Title: GOLGA6L10, Golgin subfamily A member 6-like protein 10, Homo sapiens [A0A087X0T7]

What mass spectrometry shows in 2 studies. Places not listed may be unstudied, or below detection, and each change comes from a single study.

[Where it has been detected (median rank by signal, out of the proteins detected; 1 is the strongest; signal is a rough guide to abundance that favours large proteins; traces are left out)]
• KCNR cells | rank 3700 of 8700 (1 study)
• Mast97 cells | rank 4000 of 8700 (1 study)
• MAST109 cells | rank 4100 of 8700 (1 study)

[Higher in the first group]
• orthochromatic stage vs polychromatophilic stage, in FACS-sorted erythroid cells from in vitro differentiation of human CD34+ hematopoietic stem and progenitor cells: 2.1x (n=4)